## XCP2, Cysteine protease XCP2, Arabidopsis thaliana

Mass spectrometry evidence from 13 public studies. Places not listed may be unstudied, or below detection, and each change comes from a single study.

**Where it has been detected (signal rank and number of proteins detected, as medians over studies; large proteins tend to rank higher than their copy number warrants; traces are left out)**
* leaf — no. 2000 of 3600 (2 studies, 1800 to 2100)
* root — no. 2900 of 7100 (4 studies, 2500 to 4700)
* seedling — no. 2500 of 5200 (6 studies, 2200 to 3500)
* shoot — no. 3300 of 6000 (3 studies, 2700 to 4300)

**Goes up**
* Arabidopsis thaliana plants | nitrogen starvation vs control with nitrogen, in atg5 knockout | 3.3-fold (n=4)

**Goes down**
* whole seedlings of Arabidopsis thaliana Col-0 grown 3 days in the dark | 72 h white light vs 0 h (etiolated) | 2.1-fold (n=3)
* whole seedlings of Arabidopsis thaliana Col-0 grown 3 days in the dark | 96 h white light vs 0 h (etiolated) | 1.9-fold (n=3)
* Arabidopsis thaliana plants | carbon starvation vs control with carbon, in atg5 knockout | 8.7-fold (n=4)

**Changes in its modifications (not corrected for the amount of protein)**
* K115 ubiquitination (K-ε-GG) (Q9LM66): 10-day-old Arabidopsis thaliana seedlings | dexamethasone (10 µM, 6 h, VND7 induction) vs mock, in VND7-VP16-GR line | quantified only in VND7 DEX (n=4)
* K140 ubiquitination (K-ε-GG) (Q9LM66): 10-day-old Arabidopsis thaliana seedlings | dexamethasone (10 µM, 6 h, VND7 induction) vs mock, in VND7-VP16-GR line | quantified only in VND7 DEX (n=4)
* K262 ubiquitination (K-ε-GG) (Q9LM66): 10-day-old Arabidopsis thaliana seedlings | dexamethasone (10 µM, 6 h, VND7 induction) vs mock, in VND7-VP16-GR line | quantified only in VND7 DEX (n=4)
* K68 ubiquitination (K-ε-GG) (Q9LM66): 10-day-old Arabidopsis thaliana seedlings | dexamethasone (10 µM, 6 h, VND7 induction) vs mock, in VND7-VP16-GR line | quantified only in VND7 DEX (n=4)
* K80 ubiquitination (K-ε-GG) (Q9LM66): 10-day-old Arabidopsis thaliana seedlings | dexamethasone (10 µM, 6 h, VND7 induction) vs mock, in VND7-VP16-GR line | quantified only in VND7 DEX (n=4)